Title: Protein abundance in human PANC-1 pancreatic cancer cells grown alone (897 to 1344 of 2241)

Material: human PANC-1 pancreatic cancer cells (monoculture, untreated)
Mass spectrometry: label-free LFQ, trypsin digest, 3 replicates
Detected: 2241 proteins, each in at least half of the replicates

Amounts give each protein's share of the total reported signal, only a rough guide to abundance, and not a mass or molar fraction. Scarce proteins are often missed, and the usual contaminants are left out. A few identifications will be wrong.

DCTN3: 190 ppm; AHSA1: 190 ppm; TSN: 180 ppm; ALDH18A1: 180 ppm; SRP72: 180 ppm; CCDC50: 180 ppm; DEK: 180 ppm; DAP: 180 ppm; PPP5C: 180 ppm; SMARCE1: 180 ppm; PSMD8: 180 ppm; SEC23IP: 180 ppm; BUB3: 180 ppm.
SMC4: 180 ppm; ERO1A: 180 ppm; GSTM3: 180 ppm; CLNS1A: 180 ppm; SF3B1: 180 ppm; PPL: 180 ppm; ZNF207: 180 ppm; RBX1: 180 ppm; PUF60: 180 ppm; RECQL: 180 ppm; HDAC1: 180 ppm; SMNDC1: 180 ppm; SRA1: 180 ppm.
HMGCS1: 180 ppm; MCM2: 180 ppm; PBDC1: 180 ppm; CBFB: 180 ppm; SPR: 180 ppm; TRIR: 180 ppm; ZPR1: 180 ppm; DDX46: 180 ppm; DDB1: 180 ppm; ATP6V1G1: 180 ppm; PCYT1A: 180 ppm; DNAJB1: 180 ppm; AK6: 180 ppm.
ARPC5L: 180 ppm; RCC2: 180 ppm; FTH1: 180 ppm; RPS29: 180 ppm; DDX5: 180 ppm; RO60: 180 ppm; HIBADH: 170 ppm; COPZ1: 170 ppm; RPS3: 170 ppm; HNRNPC: 170 ppm; DNPH1: 170 ppm; RAC1/RAC3/RAC2: 170 ppm; ADIRF: 170 ppm.
IDE: 170 ppm; HEXB: 170 ppm; BRK1: 170 ppm; RPL11: 170 ppm; KLC1: 170 ppm; KPNA1/KPNA5: 170 ppm; ACTL6A: 170 ppm; SRP54: 170 ppm; STUB1: 170 ppm; STAT3: 170 ppm; GYG1: 170 ppm; PPIL1: 170 ppm; FKBP10: 170 ppm.
SNX5: 170 ppm; CAPN1: 170 ppm; PPP1R2/PPP1R2B: 170 ppm; DDX3X: 170 ppm; BLMH: 170 ppm; MYO18A: 170 ppm; DDX39A: 170 ppm; RPL27A: 170 ppm; MYO6: 170 ppm; VPS35: 170 ppm; NAXE: 170 ppm; ADI1: 170 ppm; PSMD3: 170 ppm.
PSMB3: 170 ppm; AP2M1: 170 ppm; TTC1: 170 ppm; PITPNA: 160 ppm; DNAJA2: 160 ppm; RPA1: 160 ppm; MAPK1: 160 ppm; TRAP1: 160 ppm; CSNK2B: 160 ppm; CAP2: 160 ppm; YKT6: 160 ppm; CTSZ: 160 ppm; CAMK2D: 160 ppm.
ARHGAP17: 160 ppm; CSTB: 160 ppm; BPNT1: 160 ppm; ADRM1: 160 ppm; HIBCH: 160 ppm; RPL35: 160 ppm; RELA: 160 ppm; TXNDC9: 160 ppm; ERP44: 160 ppm; RPL37: 160 ppm; CD2AP: 160 ppm; PQBP1: 160 ppm; PPP1R11: 160 ppm.
PSMD9: 160 ppm; TIAL1: 160 ppm; NAE1: 160 ppm; TWF1: 160 ppm; PAWR: 160 ppm; NUDCD2: 160 ppm; TOLLIP: 160 ppm; LSM7: 160 ppm; MYH14: 160 ppm; PRPSAP1: 160 ppm; RAB11B/RAB11A: 160 ppm; UBE2K: 160 ppm; NPM3: 160 ppm.
NHLRC2: 160 ppm; LYPLA2: 160 ppm; PFDN4: 160 ppm; COX5A: 160 ppm; FDX1: 160 ppm; ISYNA1: 160 ppm; ME1: 160 ppm; TPP2: 160 ppm; FAM98B: 160 ppm; EFTUD2: 160 ppm; DCTD: 160 ppm; NUDT2: 160 ppm; TATDN1: 160 ppm.
KPNA4: 160 ppm; RPL23A: 160 ppm; ALDH9A1: 160 ppm; NUDCD1: 160 ppm; HCFC1: 160 ppm; RHEB: 150 ppm; PPP6R3: 150 ppm; PPID: 150 ppm; NHERF1: 150 ppm; S100A13: 150 ppm; COPS2: 150 ppm; GTF2F1: 150 ppm; BUD31: 150 ppm.
PGLS: 150 ppm; AKR1B1: 150 ppm; RHOC: 150 ppm; PRRC2C: 150 ppm; TSFM: 150 ppm; LSM4: 150 ppm; VPS4B: 150 ppm; PPP1CA/PPP1CC: 150 ppm; PAFAH1B1: 150 ppm; TK1: 150 ppm; HPCAL1/HPCA: 150 ppm; NMT1: 150 ppm; RRM1: 150 ppm.
HINT2: 150 ppm; NPC2: 150 ppm; THOC3: 150 ppm; PEPD: 150 ppm; LSM6: 150 ppm; RBMS1: 150 ppm; RPL13: 150 ppm; GCSH: 150 ppm; PRKAR2A: 150 ppm; TPX2: 150 ppm; PPP1R7: 150 ppm; COX5B: 150 ppm; IDH3B: 150 ppm.
EIF2AK2: 150 ppm; TRIM47: 150 ppm; RTN4: 150 ppm; PITRM1: 150 ppm; ACSL4: 150 ppm; GCLM: 150 ppm; EEF1E1: 150 ppm; IL18: 150 ppm; PIR: 140 ppm; CCS: 140 ppm; IVD: 140 ppm; ERRFI1: 140 ppm; PPP1R8: 140 ppm.
HNRNPH2: 140 ppm; CTNNA1: 140 ppm; ARRB1: 140 ppm; UBA5: 140 ppm; TPP1: 140 ppm; FUBP3: 140 ppm; RPL5: 140 ppm; PYM1: 140 ppm; LSM2: 140 ppm; LUC7L3: 140 ppm; GSS: 140 ppm; SRM: 140 ppm; TIMM8B: 140 ppm.
HAGH: 140 ppm; RPL26: 140 ppm; DCUN1D1: 140 ppm; ANPEP: 140 ppm; WASF2: 140 ppm; HEBP2: 140 ppm; CTSC: 140 ppm; LIMS1: 140 ppm; PSMB2: 140 ppm; POLR2A: 140 ppm; EHD2: 140 ppm; ATP6V1A: 140 ppm; IDI1: 140 ppm.
NIPSNAP2: 140 ppm; GSR: 140 ppm; KTN1: 140 ppm; ILF2: 140 ppm; ASNS: 140 ppm; CTNND1: 140 ppm; RPL29: 140 ppm; FKBP9: 140 ppm; MTREX: 140 ppm; CNN3: 140 ppm; FHL1: 140 ppm; ECPAS: 130 ppm; HAT1: 130 ppm.
RBM4/RBM4B: 130 ppm; RPL8: 130 ppm; SNU13: 130 ppm; GTF2F2: 130 ppm; KIF4A: 130 ppm; TSG101: 130 ppm; VPS29: 130 ppm; HUWE1: 130 ppm; GATD3: 130 ppm; SUMF2: 130 ppm; DHFR: 130 ppm; TACC2: 130 ppm; PPIC: 130 ppm.
MCCC2: 130 ppm; RBM12: 130 ppm; SNRPA1: 130 ppm; STK26: 130 ppm; COPS4: 130 ppm; ATG3: 130 ppm; PPP2R1B: 130 ppm; SAMD4B: 130 ppm; LSM14A: 130 ppm; PPAT: 130 ppm; UBE2O: 130 ppm; RPL10/RPL10L: 130 ppm; PSMB5: 130 ppm.
RPS15A: 130 ppm; TIPRL: 130 ppm; GMFB: 130 ppm; AGFG1: 130 ppm; TP53I3: 130 ppm; LRPAP1: 130 ppm; SLK: 130 ppm; GTF2I: 130 ppm; ABCF2: 130 ppm; USO1: 130 ppm; PDHB: 130 ppm; PPCS: 130 ppm; PNP: 130 ppm.
DNAJC7: 130 ppm; HSPA4L: 130 ppm; CAD: 130 ppm; EIF2B3: 130 ppm; SMC3: 130 ppm; PBK: 130 ppm; RBBP4: 130 ppm; PSMD13: 130 ppm; UCHL3: 130 ppm; ERH: 130 ppm; NCAPH: 130 ppm; AFAP1L2: 130 ppm; CSTF2: 130 ppm.
PFAS: 130 ppm; ENOPH1: 130 ppm; NRBP1: 130 ppm; COA4: 130 ppm; IK: 130 ppm; MCM7: 130 ppm; SMAD3: 130 ppm; SRSF11: 130 ppm; PPIE: 130 ppm; SNRNP200: 130 ppm; SARS2: 130 ppm; BAG2: 130 ppm; THYN1: 130 ppm.
KPNA6: 130 ppm; TIMM10: 120 ppm; ALDH1B1: 120 ppm; PIP4K2C: 120 ppm; BID: 120 ppm; ABI1: 120 ppm; OGA: 120 ppm; PPP1R12B: 120 ppm; DRG1: 120 ppm; SMC2: 120 ppm; TBCE: 120 ppm; KNSTRN: 120 ppm; PSMD14: 120 ppm.
SEC23B: 120 ppm; ADISSP: 120 ppm; PAPSS1: 120 ppm; PSME3: 120 ppm; CHMP3: 120 ppm; ENAH: 120 ppm; LACTB2: 120 ppm; FNBP1: 120 ppm; GALE: 120 ppm; EIF3L: 120 ppm; MAP2: 120 ppm; RNF114: 120 ppm; UBAP2: 120 ppm.
DNM2: 120 ppm; MYG1: 120 ppm; NES: 120 ppm; PRPS2: 120 ppm; RPL27: 120 ppm; POLR1C: 120 ppm; CIRBP: 120 ppm; PSPC1: 120 ppm; RCN2: 120 ppm; PDLIM5: 120 ppm; RPA2: 120 ppm; STAM2: 120 ppm; YBX3: 120 ppm.
HDGFL2: 120 ppm; IARS2: 120 ppm; DNM1L: 120 ppm; GFM1: 120 ppm; LGALS3: 120 ppm; PDHX: 120 ppm; ILK: 120 ppm; PPP1R14B/PPP1R14C: 120 ppm; TCERG1: 120 ppm; FLII: 120 ppm; UNC45A: 120 ppm; NUDT11/NUDT10/NUDT4B: 120 ppm; RACK1: 120 ppm.
RAD23B: 120 ppm; DCTN5: 120 ppm; CCAR1: 120 ppm; HLA-A/HLA-H: 120 ppm; CRKL: 120 ppm; SH3KBP1: 110 ppm; YTHDF2: 110 ppm; ABLIM1: 110 ppm; DST: 110 ppm; DNAJB11: 110 ppm; APIP: 110 ppm; CCDC91: 110 ppm; MPI: 110 ppm.
CA8: 110 ppm; TNPO1: 110 ppm; ATP5F1EP2/ATP5F1E: 110 ppm; SAFB: 110 ppm; MYCBP: 110 ppm; FLYWCH2: 110 ppm; RPL7A: 110 ppm; ADD1: 110 ppm; CUL4B: 110 ppm; GRSF1: 110 ppm; CPNE1: 110 ppm; RMDN1: 110 ppm; PAF1: 110 ppm.
RPL32: 110 ppm; H1-3/H1-4: 110 ppm; DLST: 110 ppm; TCEAL3/TCEAL5/TCEAL6: 110 ppm; USP8: 110 ppm; RPL35A: 110 ppm; RPL17: 110 ppm; GNE: 110 ppm; GFUS: 110 ppm; AKT1S1: 110 ppm; CHID1: 110 ppm; MYL9: 110 ppm; TP53: 110 ppm.
GPS1: 110 ppm; ARFIP1: 110 ppm; PHLDA1: 110 ppm; CCAR2: 110 ppm; GRN: 110 ppm; DLGAP4: 110 ppm; TSNAX: 110 ppm; UBFD1: 110 ppm; SZRD1: 110 ppm; SNX1: 110 ppm; RPRD1B: 110 ppm; CHMP2B: 110 ppm; SAR1A/SAR1B: 110 ppm.
APEH: 110 ppm; TJP1: 110 ppm; PYCR3: 110 ppm; DNAJC2: 110 ppm; IARS1: 110 ppm; GMPR2: 110 ppm; NUP98: 110 ppm; TRMT1: 110 ppm; ATP6V1E1/ATP6V1E2: 110 ppm; ENY2: 110 ppm; TMEM263: 110 ppm; CHMP1A: 110 ppm; TSSC4: 110 ppm.
DHX16: 100 ppm; RPL31: 100 ppm; STXBP1: 100 ppm; XRN2: 100 ppm; LZIC: 100 ppm; CAMK2G: 100 ppm; FAH: 100 ppm; PABPN1: 100 ppm; RPS24: 100 ppm; MRTFB: 100 ppm; TBL1XR1: 100 ppm; AAMP: 100 ppm; C11orf68: 100 ppm.
KLC2: 100 ppm; DYNC1LI1: 100 ppm; RPL14: 100 ppm; CMBL: 100 ppm; GNPDA1: 100 ppm; CASP3: 100 ppm; EEA1: 100 ppm; OXSR1: 100 ppm; CMC4: 100 ppm; RPL12: 100 ppm; NMI: 100 ppm; CNOT3: 100 ppm; UCHL5: 100 ppm.
SKIC8: 100 ppm; BACC1: 100 ppm; NEMF: 100 ppm; GOLGA3: 100 ppm; CCDC124: 100 ppm; DDX19A/DDX19B: 100 ppm; DENR: 100 ppm; SRRM2: 100 ppm; CNPY3: 100 ppm; MGMT: 100 ppm; DRG2: 100 ppm; MARCKS: 100 ppm; PDHA1: 100 ppm.
UMPS: 100 ppm; SRFBP1: 100 ppm; CPSF7: 100 ppm; KCMF1: 100 ppm; TIGAR: 100 ppm; PSPH: 99 ppm.